== thrB – Homoserine kinase in Clostridioides difficile [Q185Q8] ==

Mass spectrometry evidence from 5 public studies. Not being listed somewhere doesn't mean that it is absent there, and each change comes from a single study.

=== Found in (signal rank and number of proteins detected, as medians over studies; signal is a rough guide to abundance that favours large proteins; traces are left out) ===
- spores; rank 490 of 1100 (1 study)
- cultured cells; rank 600 of 1600 (3 studies, 540 to 620)
- cultured cells (Clostridioides difficile with Agathobacter rectalis); rank 900 of 1700 (1 study)

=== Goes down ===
- Clostridioides difficile ATCC 9689 cells grown in RCM medium in a transwell bottom chamber; co-culture with Bifidobacterium longum (separated by transwell membrane, 10 h) vs monoculture: 7.5× (n=4)
- Clostridioides difficile 630 grown anaerobically in mGAM medium; co-culture with Agathobacter rectalis vs mono-culture: 1.7× (n=4)